== Staphylococcus aureus SAUSA300_0333, Mannitol-specific phosphotransferase enzyme IIA component ==

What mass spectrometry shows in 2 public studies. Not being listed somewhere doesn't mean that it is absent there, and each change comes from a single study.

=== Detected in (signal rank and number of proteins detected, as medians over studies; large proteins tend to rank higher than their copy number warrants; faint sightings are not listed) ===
  cultured cells: no. 1300 of 1900 (1 study)

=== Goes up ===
  cells of Staphylococcus aureus USA300 LAC grown in TSB; 6 h vs 3 h of growth: 1.9× (n=4)

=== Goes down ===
  Staphylococcus aureus USA300 Lac (JE2) cells; 6 µM L15 (5 h) vs DMSO: 1.6× (n=4)